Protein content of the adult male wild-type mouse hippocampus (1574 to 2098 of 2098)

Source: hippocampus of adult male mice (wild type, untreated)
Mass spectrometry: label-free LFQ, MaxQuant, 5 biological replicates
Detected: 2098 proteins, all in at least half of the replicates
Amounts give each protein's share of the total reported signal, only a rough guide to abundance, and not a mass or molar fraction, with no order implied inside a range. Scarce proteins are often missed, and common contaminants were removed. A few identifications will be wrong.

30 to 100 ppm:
Ablim1 (Actin-binding LIM protein 1); Acadsb (Short/branched chain specific acyl-CoA dehydrogenase, mitochondrial); Aco1 (Cytoplasmic aconitate hydratase); Acsl1 (Long-chain-fatty-acid--CoA ligase 1); Acyp2 (Acylphosphatase-2); Adcy9 (Adenylate cyclase type 9); Adprh (ADP-ribosylhydrolase ARH1); Amer2 (APC membrane recruitment protein 2); Apoa2 (Apolipoprotein A-II); Ccar2 (Cell cycle and apoptosis regulator protein 2); Clybl (Citramalyl-CoA lyase, mitochondrial); Cnpy2 (Protein canopy homolog 2); Cntnap2 (Contactin-associated protein-like 2); Comtd1 (Catechol O-methyltransferase domain-containing protein 1); Cope (Coatomer subunit epsilon); Crkl (Crk-like protein).
Ddx17 (Probable ATP-dependent RNA helicase DDX17); Denr (Density-regulated protein); Dhrs4 (Dehydrogenase/reductase SDR family member 4); Dlgap1 (Disks large-associated protein 1); Dpp10 (Inactive dipeptidyl peptidase 10); Dtna (Dystrobrevin alpha); Eif4e (Eukaryotic translation initiation factor 4E); Eri3 (ERI1 exoribonuclease 3); Fah (Fumarylacetoacetase); Fam169a (Soluble lamin-associated protein of 75 kDa); Fry (Protein furry homolog); Fsd1 (Fibronectin type III and SPRY domain-containing protein 1); Fubp1 (Far upstream element-binding protein 1); Gaa (Lysosomal alpha-glucosidase); Gabrb1 (Gamma-aminobutyric acid receptor subunit beta-1); Gnai3 (Guanine nucleotide-binding protein G(i) subunit alpha-3).
Gng12 (Guanine nucleotide-binding protein G(I)/G(S)/G(O) subunit gamma-12); Gpx1 (Glutathione peroxidase 1); Grin2b (Glutamate receptor ionotropic, NMDA 2B); Gsk3a (Glycogen synthase kinase-3 alpha); Gss (Glutathione synthetase); Gsto1 (Glutathione S-transferase omega-1); Gucy1b1 (Guanylate cyclase soluble subunit beta-1); Hexb (Beta-hexosaminidase subunit beta); Hnrnpf (Heterogeneous nuclear ribonucleoprotein F); Hp1bp3 (Heterochromatin protein 1-binding protein 3); Hsd17b12 (Very-long-chain 3-oxoacyl-CoA reductase); Htt (Huntingtin); Idi1 (Isopentenyl-diphosphate Delta-isomerase 1); Iqsec2 (IQ motif and SEC7 domain-containing protein 2); Irgq (Immunity-related GTPase family Q protein); Kcnd2 (A-type voltage-gated potassium channel KCND2).
Kpna4 (Importin subunit alpha-3); Lrrc47 (Leucine-rich repeat-containing protein 47); Macroh2a1 (Core histone macro-H2A.1); Map6d1 (MAP6 domain-containing protein 1); Map7d1 (MAP7 domain-containing protein 1); Mars1 (Methionine--tRNA ligase, cytoplasmic); Mtch1 (Mitochondrial carrier homolog 1); Myh14 (Myosin-14); Nedd4l (E3 ubiquitin-protein ligase NEDD4-like); Nisch (Nischarin); Nucb1 (Nucleobindin-1); Pafah1b3 (Platelet-activating factor acetylhydrolase IB subunit alpha1); Pak2 (Serine/threonine-protein kinase PAK 2); Pfdn2 (Prefoldin subunit 2); Pfdn6 (Prefoldin subunit 6); Pmpca (Mitochondrial-processing peptidase subunit alpha).
Ppp1cc (Serine/threonine-protein phosphatase PP1-gamma catalytic subunit); Ppp1r12a (Protein phosphatase 1 regulatory subunit 12A); Ptn (Pleiotrophin); Q8C3W1 (Uncharacterized protein C1orf198 homolog); Rab3gap1 (Rab3 GTPase-activating protein catalytic subunit); Rap1gap2 (Rap1 GTPase-activating protein 2); Rap2a (Ras-related protein Rap-2a); Rapgef4 (Rap guanine nucleotide exchange factor 4); Rpl13a (Large ribosomal subunit protein uL13); Rps26 (Small ribosomal subunit protein eS26); Rras2 (Ras-related protein R-Ras2); Selenbp2/Selenbp1 (Selenium-binding protein 2); Sez6l2 (Seizure 6-like protein 2); Sh3gl3 (Endophilin-A3); Shank1 (SH3 and multiple ankyrin repeat domains protein 1); Shisa7 (Protein shisa-7).
Sipa1l1 (Signal-induced proliferation-associated 1-like protein 1); Slc16a1 (Monocarboxylate transporter 1); Slc25a46 (Mitochondrial outer membrane protein SLC25A46); Slc38a3 (Sodium-coupled neutral amino acid transporter 3); Smpd3 (Sphingomyelin phosphodiesterase 3); Snrpd1 (Small nuclear ribonucleoprotein Sm D1); Snx6 (Sorting nexin-6); Srsf4/Srsf6 (Serine/arginine-rich splicing factor 4); Stub1 (E3 ubiquitin-protein ligase CHIP); Tecr (Very-long-chain enoyl-CoA reductase); Timm29 (Mitochondrial import inner membrane translocase subunit Tim29); Tmx3 (Protein disulfide-isomerase TMX3); Tomm22 (Mitochondrial import receptor subunit TOM22 homolog); Trap1 (Heat shock protein 75 kDa, mitochondrial); Ube2k (Ubiquitin-conjugating enzyme E2 K); Vps28 (Vacuolar protein sorting-associated protein 28 homolog).
Vta1 (Vacuolar protein sorting-associated protein VTA1 homolog); Vwa5a (von Willebrand factor A domain-containing protein 5A); Wipi2 (WD repeat domain phosphoinositide-interacting protein 2).

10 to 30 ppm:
Abcb1a/Abcb1b/Abcb4 (ATP-dependent translocase ABCB1); Abcb7 (Iron-sulfur clusters transporter ABCB7, mitochondrial); Abhd10 (Palmitoyl-protein thioesterase ABHD10, mitochondrial); Acap2 (Arf-GAP with coiled-coil, ANK repeat and PH domain-containing protein 2); Acbd6 (Acyl-CoA-binding domain-containing protein 6); Acot1 (Acyl-coenzyme A thioesterase 1); Acss1 (Acetyl-coenzyme A synthetase 2-like, mitochondrial); Acss2 (Acetyl-coenzyme A synthetase, cytoplasmic); Actn2 (Alpha-actinin-2); Adgrl1 (Adhesion G protein-coupled receptor L1); Adissp (Adipose-secreted signaling protein); Adprs (ADP-ribosylhydrolase ARH3); Adrm1 (Proteasomal ubiquitin receptor ADRM1); Adss1 (Adenylosuccinate synthetase isozyme 1).
Agpat1 (1-acyl-sn-glycerol-3-phosphate acyltransferase alpha); Aimp2 (Aminoacyl tRNA synthase complex-interacting multifunctional protein 2); Akap12 (A-kinase anchor protein 12); Akr1b8 (Aldose reductase-related protein 2); Aldh3a2 (Aldehyde dehydrogenase family 3 member A2); Aldh4a1 (Delta-1-pyrroline-5-carboxylate dehydrogenase, mitochondrial); Alyref (THO complex subunit 4); Anp32e (Acidic leucine-rich nuclear phosphoprotein 32 family member E); Apba1 (Amyloid-beta A4 precursor protein-binding family A member 1); Api5 (Apoptosis inhibitor 5); Aplp1 (Amyloid beta precursor like protein 1); Aplp2 (Amyloid beta precursor like protein 2); Arcn1 (Coatomer subunit delta); Arfgef2 (Brefeldin A-inhibited guanine nucleotide-exchange protein 2).
Arhgdib (Rho GDP-dissociation inhibitor 2); Arl1 (ADP-ribosylation factor-like protein 1); Armc8 (Armadillo repeat-containing protein 8); Armt1 (Damage-control phosphatase ARMT1); Asah1 (Acid ceramidase); Asap1 (Arf-GAP with SH3 domain, ANK repeat and PH domain-containing protein 1); Asns (Asparagine synthetase [glutamine-hydrolyzing]); Asph (Aspartyl/asparaginyl beta-hydroxylase); Atad1 (Outer mitochondrial transmembrane helix translocase); Atat1 (Alpha-tubulin N-acetyltransferase 1); Atg3 (Ubiquitin-like-conjugating enzyme ATG3); Atg7 (Ubiquitin-like modifier-activating enzyme ATG7); Bax (Apoptosis regulator BAX); Bckdhb (2-oxoisovalerate dehydrogenase subunit beta, mitochondrial).
Bcs1l (Mitochondrial chaperone BCS1); Braf (Serine/threonine-protein kinase B-raf); Bri3bp (BRI3-binding protein); Brsk2 (Serine/threonine-protein kinase BRSK2); Btbd17 (BTB/POZ domain-containing protein 17); Btbd8 (BTB/POZ domain-containing protein 8); Bub3 (Mitotic checkpoint protein BUB3); C3 (Complement C3); Cacnb1 (Voltage-dependent L-type calcium channel subunit beta-1); Camsap2 (Calmodulin-regulated spectrin-associated protein 2); Capn5 (Calpain-5); Carhsp1 (Calcium-regulated heat stable protein 1); Carmil2 (Capping protein, Arp2/3 and myosin-I linker protein 2); Cavin1 (Caveolae-associated protein 1).
Cbr4 (3-oxoacyl-[acyl-carrier-protein] reductase); Ccdc177 (Coiled-coil domain-containing protein 177); Ccny (Cyclin-Y); Ccsap (Centriole, cilia and spindle-associated protein); Cd9 (CD9 antigen); Cdc42bpb (Serine/threonine-protein kinase MRCK beta); Cep170 (Centrosomal protein of 170 kDa); Cetn2 (Centrin-2); Chp1 (Calcineurin B homologous protein 1); Ciapin1 (Anamorsin); Cirbp (Cold-inducible RNA-binding protein); Clic6 (Chloride intracellular channel protein 6); Clmn (Calmin); Clptm1 (Putative lipid scramblase CLPTM1).
Clvs1 (Clavesin-1); Cmbl (Carboxymethylenebutenolidase homolog); Cnbp (CCHC-type zinc finger nucleic acid binding protein); Cntn2 (Contactin-2); Copa (Coatomer subunit alpha); Copb2 (Coatomer subunit beta'); Cops6 (COP9 signalosome complex subunit 6); Cops7b (COP9 signalosome complex subunit 7b); Cul4b (Cullin-4B); Cul5 (Cullin-5); Dag1 (Dystroglycan 1); Dbt (Lipoamide acyltransferase component of branched-chain alpha-keto acid dehydrogenase complex, mitochondrial); Dctn6 (Dynactin subunit 6); Ddc (Aromatic-L-amino-acid decarboxylase).
Decr1 (2,4-dienoyl-CoA reductase [(3E)-enoyl-CoA-producing], mitochondrial); Dgke (Diacylglycerol kinase epsilon); Dgkz (Diacylglycerol kinase zeta); Dhrs1 (Dehydrogenase/reductase SDR family member 1); Dhx15 (ATP-dependent RNA helicase DHX15); Diras1 (GTP-binding protein Di-Ras1); Dlgap4 (Disks large-associated protein 4); Dnaja4 (DnaJ homolog subfamily A member 4); Dnajc11 (DnaJ homolog subfamily C member 11); Drg2 (Developmentally-regulated GTP-binding protein 2); Ech1 (Delta(3,5)-Delta(2,4)-dienoyl-CoA isomerase, mitochondrial); Eef1e1 (Eukaryotic translation elongation factor 1 epsilon-1); Eftud2 (116 kDa U5 small nuclear ribonucleoprotein component); Eif1ax/Eif1a (Eukaryotic translation initiation factor 1A, X-chromosomal).
Eif3f (Eukaryotic translation initiation factor 3 subunit F); Eif3i (Eukaryotic translation initiation factor 3 subunit I); Eif3m (Eukaryotic translation initiation factor 3 subunit M); Eif4g2 (Eukaryotic translation initiation factor 4 gamma 2); Eif4g3 (Eukaryotic translation initiation factor 4 gamma 3); Elp2 (Elongator complex protein 2); Enpp6 (Glycerophosphocholine cholinephosphodiesterase ENPP6); Entpd2 (Ectonucleoside triphosphate diphosphohydrolase 2); Ephb2 (Ephrin type-B receptor 2); Erp29 (Endoplasmic reticulum resident protein 29); Etf1 (Eukaryotic peptide chain release factor subunit 1); Ewsr1 (RNA-binding protein EWS); Exoc1 (Exocyst complex component 1); Exoc5 (Exocyst complex component 5).
Exoc6b (Exocyst complex component 6B); Faf2 (FAS-associated factor 2); FAM120A (Constitutive coactivator of PPAR-gamma-like protein 1); Fam131b (Protein FAM131B); Fdps (Farnesyl pyrophosphate synthase); Fga (Fibrinogen alpha chain); Fgb (Fibrinogen beta chain); Fhl2 (Four and a half LIM domains protein 2); Fnbp1 (Formin-binding protein 1); G3bp1 (Ras GTPase-activating protein-binding protein 1); G6pdx (Glucose-6-phosphate 1-dehydrogenase X); Gabarapl2 (Gamma-aminobutyric acid receptor-associated protein-like 2); Gabbr2 (Gamma-aminobutyric acid type B receptor subunit 2); Gabrg2 (Gamma-aminobutyric acid receptor subunit gamma-2).
Gart (Trifunctional purine biosynthetic protein adenosine-3); Gga3 (ADP-ribosylation factor-binding protein GGA3); Ggct (Gamma-glutamylcyclotransferase); Gid8 (Glucose-induced degradation protein 8 homolog); Gipc1 (PDZ domain-containing protein GIPC1); Glrx5 (Glutaredoxin-related protein 5, mitochondrial); Gmppb (Mannose-1-phosphate guanylyltransferase catalytic subunit beta); Gng13 (Guanine nucleotide-binding protein G(I)/G(S)/G(O) subunit gamma-13); Gnpda2 (Glucosamine-6-phosphate deaminase 2); Gpc1 (Glypican-1); Grcc10 (Protein C10); Gria3 (Glutamate receptor 3); Grk2 (Beta-adrenergic receptor kinase 1); Grm2 (Metabotropic glutamate receptor 2).
Gstm7/Gstm2 (Glutathione S-transferase Mu 7); Gstz1 (Maleylacetoacetate isomerase); Gyg1 (Glycogenin-1); Habp4 (Intracellular hyaluronan-binding protein 4); Hmgcl (Hydroxymethylglutaryl-CoA lyase, mitochondrial); Hmgcs1 (Hydroxymethylglutaryl-CoA synthase, cytoplasmic); Hnrnpul1 (Heterogeneous nuclear ribonucleoprotein U-like protein 1); Hook3 (Protein Hook homolog 3); Hsd17b11 (Estradiol 17-beta-dehydrogenase 11); Hsd17b8 ((3R)-3-hydroxyacyl-CoA dehydrogenase); Hsdl1 (Inactive hydroxysteroid dehydrogenase-like protein 1); Hsdl2 (Hydroxysteroid dehydrogenase-like protein 2); Huwe1 (E3 ubiquitin-protein ligase HUWE1); Hycc2 (Hyccin 2).
Iba57 (Iron-sulfur cluster assembly factor IBA57, mitochondrial); Impdh2 (Inosine-5'-monophosphate dehydrogenase 2); Inf2 (Inverted formin-2); Ipo9 (Importin-9); Iqsec3 (IQ motif and SEC7 domain-containing protein 3); Irak4 (Interleukin-1 receptor-associated kinase 4); Isca1 (Iron-sulfur cluster assembly 1 homolog, mitochondrial); Isoc1 (Isochorismatase domain-containing protein 1); Jam3 (Junctional adhesion molecule C); Kcna1/Kcna3 (Potassium voltage-gated channel subfamily A member 1); Kcnip4 (Kv channel-interacting protein 4); Kcnj6 (G protein-activated inward rectifier potassium channel 2); Kctd4 (BTB/POZ domain-containing protein KCTD4); Kiaa1671 (Uncharacterized protein KIAA1671).
Kifbp (KIF-binding protein); Klk1b26/Egfbp2 (Kallikrein 1-related peptidase b26); Kpna1 (Importin subunit alpha-5); Ksr1 (Kinase suppressor of Ras 1); Ktn1 (Kinectin); Lamtor5 (Ragulator complex protein LAMTOR5); Lars1 (Leucine--tRNA ligase, cytoplasmic); Letmd1 (LETM1 domain-containing protein 1); Lin7c (Protein lin-7 homolog C); Lman1 (Protein ERGIC-53); Lrrc57 (Leucine-rich repeat-containing protein 57); Lsm2 (U6 snRNA-associated Sm-like protein LSm2); Lztfl1 (Leucine zipper transcription factor-like protein 1); Maged1 (Melanoma-associated antigen D1).
Magohb/Magoh (Protein mago nashi homolog 2); Manf (Mesencephalic astrocyte-derived neurotrophic factor); Map2k6/Map2k3 (Dual specificity mitogen-activated protein kinase kinase 6); Map4k3 (Mitogen-activated protein kinase kinase kinase kinase 3); Map7d2 (MAP7 domain-containing protein 2); Mark3 (MAP/microtubule affinity-regulating kinase 3); Mat2b (Methionine adenosyltransferase 2 subunit beta); Mcee (Methylmalonyl-CoA epimerase, mitochondrial); Mcfd2 (Multiple coagulation factor deficiency protein 2 homolog); Mcts1/Mcts2 (Malignant T-cell-amplified sequence 1); Me2 (NAD-dependent malic enzyme, mitochondrial); Micu1 (Calcium uptake protein 1, mitochondrial); Micu3 (Calcium uptake protein 3, mitochondrial); Mien1 (Migration and invasion enhancer 1).
Mlec (Malectin); Mpp1 (55 kDa erythrocyte membrane protein); Mras (Ras-related protein M-Ras); Mrpl12 (Large ribosomal subunit protein bL12m); Mrrf (Ribosome-recycling factor, mitochondrial); Mtarc2 (Mitochondrial amidoxime reducing component 2); Mtdh (Protein LYRIC); Mtfp1 (Mitochondrial fission process protein 1); Mtfr1l (Mitochondrial fission regulator 1-like); Mthfd1l (Monofunctional C1-tetrahydrofolate synthase, mitochondrial); Mtmr1 (Phosphatidylinositol-3-phosphate phosphatase MTMR1); Mtnd4 (NADH-ubiquinone oxidoreductase chain 4); Mtor (Serine/threonine-protein kinase mTOR); Mtx1 (Metaxin-1).
Mug1 (Murinoglobulin-1); Nadk2 (NAD kinase 2, mitochondrial); Ncln (BOS complex subunit NCLN); Nedd4 (E3 ubiquitin-protein ligase NEDD4); Nfs1 (Cysteine desulfurase); Nit1 (Deaminated glutathione amidase); Nit2 (Omega-amidase NIT2); Nlgn1 (Neuroligin-1); Nln (Neurolysin, mitochondrial); Nme3 (Nucleoside diphosphate kinase 3); Nnt (NAD(P) transhydrogenase, mitochondrial); Nomo1 (BOS complex subunit NOMO1); Nos1 (Nitric oxide synthase 1); Nploc4 (Nuclear protein localization protein 4 homolog).
Nt5c2 (Cytosolic purine 5'-nucleotidase); Nudcd3 (NudC domain-containing protein 3); Nudt11/Nudt10 (Diphosphoinositol polyphosphate phosphohydrolase 3-beta); Nudt2 (Bis(5'-nucleosyl)-tetraphosphatase [asymmetrical]); Nudt21 (Cleavage and polyadenylation specificity factor subunit 5); Olfm1 (Noelin); Opa3 (Optic atrophy 3 protein homolog); Osbpl2 (Oxysterol-binding protein-related protein 2); Oscp1 (Protein OSCP1); Pakap (PALM2-AKAP2 fusion protein); Pdcd5 (Programmed cell death protein 5); Pde4d (3',5'-cyclic-AMP phosphodiesterase 4D); Pef1 (Peflin); Pepd (Xaa-Pro dipeptidase).
Pex19 (Peroxisomal biogenesis factor 19); Pfas (Phosphoribosylformylglycinamidine synthase); Pgam5 (Serine/threonine-protein phosphatase PGAM5, mitochondrial); Pitpnm2 (Membrane-associated phosphatidylinositol transfer protein 2); Plcl2 (Inactive phospholipase C-like protein 2); Ppfia2 (Liprin-alpha-2); Ppm1b (Protein phosphatase 1B); Ppm1f (Protein phosphatase 1F); Praf2 (PRA1 family protein 2); Prmt5 (Protein arginine N-methyltransferase 5); Prpf8 (Pre-mRNA-processing-splicing factor 8); Prrc2c (Protein PRRC2C); Prune1 (Exopolyphosphatase PRUNE1); Psmd9 (26S proteasome non-ATPase regulatory subunit 9).
Psme1 (Proteasome activator complex subunit 1); Psme2 (Proteasome activator complex subunit 2); Ptbp1 (Polypyrimidine tract-binding protein 1); Pten (Phosphatidylinositol 3,4,5-trisphosphate 3-phosphatase and dual-specificity protein phosphatase PTEN); Ptges2 (Prostaglandin E synthase 2); Ptpn9 (Tyrosine-protein phosphatase non-receptor type 9); Pycr2 (Pyrroline-5-carboxylate reductase 2); Rab12 (Ras-related protein Rab-12); Rab23 (Ras-related protein Rab-23); Rab3gap2 (Rab3 GTPase-activating protein non-catalytic subunit); Rab4b (Ras-related protein Rab-4B); Rab5b (Ras-related protein Rab-5B); Rab6a (Ras-related protein Rab-6A); Rabep1 (Rab GTPase-binding effector protein 1).
Rabgap1 (Rab GTPase-activating protein 1); Rabl6 (Rab-like protein 6); Ranbp3 (Ran-binding protein 3); Rars1 (Arginine--tRNA ligase, cytoplasmic); Rasgrf1 (Ras-specific guanine nucleotide-releasing factor 1); Rbbp7 (Histone-binding protein RBBP7); Rbm8a (RNA-binding protein 8A); Rdh14 (Retinol dehydrogenase 14); Rdx (Radixin); Reep2 (Receptor expression-enhancing protein 2); Rftn2 (Raftlin-2); Rgs6 (Regulator of G-protein signaling 6); Rgs7bp (Regulator of G-protein signaling 7-binding protein); Rheb (GTP-binding protein Rheb).
Rimbp2 (RIMS-binding protein 2); Rnf14 (E3 ubiquitin-protein ligase RNF14); Rnmt (mRNA cap guanine-N(7) methyltransferase); RO60 (RNA-binding protein Ro60); Rpl18a (Large ribosomal subunit protein eL20); Rpl26 (Large ribosomal subunit protein uL24); Rps23 (Small ribosomal subunit protein uS12); Rundc3a (RUN domain-containing protein 3A); Ruvbl2 (RuvB-like 2); Sae1 (SUMO-activating enzyme subunit 1); Safb (Scaffold attachment factor B1); Scarb2 (Lysosome membrane protein 2); Sccpdh (Saccharopine dehydrogenase-like oxidoreductase); Scn9a (Sodium channel protein type 9 subunit alpha).
Serpina1b (Alpha-1-antitrypsin 1-2); Sestd1 (SEC14 domain and spectrin repeat-containing protein 1); Sf1 (Splicing factor 1); Sf3a1 (Splicing factor 3A subunit 1); Sgtb (Small glutamine-rich tetratricopeptide repeat-containing protein beta); Shank2 (SH3 and multiple ankyrin repeat domains protein 2); Shisa6 (Protein shisa-6); Shroom2 (Protein Shroom2); Skic8 (Superkiller complex protein 8); Skt (Sickle tail protein); Slc25a23 (Mitochondrial adenyl nucleotide antiporter SLC25A23); Slc39a10 (Zinc transporter ZIP10); Slc9a1 (Sodium/hydrogen exchanger 1); Slirp (SRA stem-loop-interacting RNA-binding protein, mitochondrial).
Snrpd2 (Small nuclear ribonucleoprotein Sm D2); Snrpe (Small nuclear ribonucleoprotein E); Snta1 (Alpha-1-syntrophin); Snx27 (Sorting nexin-27); Snx4 (Sorting nexin-4); Srgap2 (SLIT-ROBO Rho GTPase-activating protein 2); Srp54 (Signal recognition particle subunit SRP54); Srpk2 (SRSF protein kinase 2); Srrm2 (Serine/arginine repetitive matrix protein 2); Srrt (Serrate RNA effector molecule homolog); Ssbp1 (Single-stranded DNA-binding protein, mitochondrial); Stk24/Stk26 (Serine/threonine-protein kinase 24); Stk32c (Serine/threonine-protein kinase 32C); Stoml2 (Stomatin-like protein 2, mitochondrial).
Stx6 (Syntaxin-6); Stxbp6 (Syntaxin-binding protein 6); Syn3 (Synapsin-3); Syt3 (Synaptotagmin-3); Tanc2 (Protein TANC2); Tbca (Tubulin-specific chaperone A); Tcea1 (Transcription elongation factor A protein 1); Tln1 (Talin-1); Tmem30a (Cell cycle control protein 50A); Tmpo (Lamina-associated polypeptide 2, isoforms alpha/zeta); Tmx2 (Thioredoxin-related transmembrane protein 2); Tnc (Tenascin); Tnik (Traf2 and NCK-interacting protein kinase); Tnpo1 (Transportin-1).
Tnpo3 (Transportin-3); Tpr (Nucleoprotein TPR); Trim3 (Tripartite motif-containing protein 3); Trim32 (E3 ubiquitin-protein ligase TRIM32); Tsc22d1 (TSC22 domain family protein 1); Tsg101 (Tumor susceptibility gene 101 protein); Tspan7 (Tetraspanin-7); Tubg1/Tubg2 (Tubulin gamma-1 chain); Txndc5 (Thioredoxin domain-containing protein 5); Txnrd2 (Thioredoxin reductase 2, mitochondrial); Uba3 (NEDD8-activating enzyme E1 catalytic subunit); Ubap2l (Ubiquitin-associated protein 2-like); Ube3a (Ubiquitin-protein ligase E3A); Ubfd1 (Ubiquitin domain-containing protein UBFD1).
Ubl4a (Ubiquitin-like protein 4A); Ubr4 (E3 ubiquitin-protein ligase UBR4); Ubxn1 (UBX domain-containing protein 1); Ufd1 (Ubiquitin recognition factor in ER-associated degradation protein 1); Upf1 (Regulator of nonsense transcripts 1); Usp15 (Ubiquitin carboxyl-terminal hydrolase 15); Vcpip1 (Deubiquitinating protein VCPIP1); Vps50 (Syndetin); Vti1a (Vesicle transport through interaction with t-SNAREs homolog 1A); Wbp2 (WW domain-binding protein 2); Wdr44 (WD repeat-containing protein 44); Wdr54 (WD repeat-containing protein 54); Wdr77 (Methylosome protein WDR77); Wfs1 (Wolframin).
Xpo7 (Exportin-7); Ythdf3 (YTH domain-containing family protein 3); Zyx (Zyxin).

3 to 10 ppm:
Abcd3 (ATP-binding cassette sub-family D member 3); Abraxas2 (BRISC complex subunit Abraxas 2); Adgrb3 (Adhesion G protein-coupled receptor B3); Aldh18a1 (Delta-1-pyrroline-5-carboxylate synthase); Araf (Serine/threonine-protein kinase A-Raf); Asl (Argininosuccinate lyase); Bag5 (BAG family molecular chaperone regulator 5); Cenpv (Centromere protein V); Cfap36 (Cilia- and flagella-associated protein 36); Chmp7 (Charged multivesicular body protein 7); Clstn1 (Calsyntenin-1); Clvs2 (Clavesin-2); Eci2 (Enoyl-CoA delta isomerase 2); Ehbp1 (EH domain-binding protein 1); Eif3e (Eukaryotic translation initiation factor 3 subunit E); Eif5b (Eukaryotic translation initiation factor 5B); Elfn2/Elfn1 (Protein phosphatase 1 regulatory subunit 29); Exoc2 (Exocyst complex component 2); Fam114a2 (Protein FAM114A2); Fmn2 (Formin-2); Fnta (Protein farnesyltransferase/geranylgeranyltransferase type-1 subunit alpha); Gapvd1 (GTPase-activating protein and VPS9 domain-containing protein 1); Kcmf1 (E3 ubiquitin-protein ligase KCMF1); Marcksl1 (MARCKS-related protein); Ngef (Ephexin-1).
Nif3l1 (NIF3-like protein 1); Nop56 (Nucleolar protein 56); Plcl1 (Inactive phospholipase C-like protein 1); Ppp6c (Serine/threonine-protein phosphatase 6 catalytic subunit); Prkag2 (5'-AMP-activated protein kinase subunit gamma-2); Ptgr2 (Prostaglandin reductase 2); Rab27b (Ras-related protein Rab-27B); Rab8a (Ras-related protein Rab-8A); Reep1 (Receptor expression-enhancing protein 1); Rptor (Regulatory-associated protein of mTOR); Rwdd1 (RWD domain-containing protein 1); Slc2a13 (Proton myo-inositol cotransporter); Slc7a5 (Large neutral amino acids transporter small subunit 1); Slmap (Sarcolemmal membrane-associated protein); Src (Proto-oncogene tyrosine-protein kinase Src); Tanc1 (Protein TANC1); Timm22 (Mitochondrial import inner membrane translocase subunit Tim22); Tjp1 (Tight junction protein 1); Tmem35a (Novel acetylcholine receptor chaperone); Top1 (DNA topoisomerase 1); Tp53bp1 (TP53-binding protein 1); Tsc2 (Tuberin); Ttyh3 (Protein tweety homolog 3); Usp11 (Ubiquitin carboxyl-terminal hydrolase 11); Usp30 (Ubiquitin carboxyl-terminal hydrolase 30).
Usp4 (Ubiquitin carboxyl-terminal hydrolase 4); Usp46/Usp12 (Ubiquitin carboxyl-terminal hydrolase 46); Vac14 (Protein VAC14 homolog); Vps18 (Vacuolar protein sorting-associated protein 18 homolog); Vps4b (Vacuolar protein sorting-associated protein 4B); Ybx1 (Y-box-binding protein 1).

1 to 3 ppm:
Nop58 (Nucleolar protein 58); Rfk (Riboflavin kinase); Rgs10 (Regulator of G-protein signaling 10).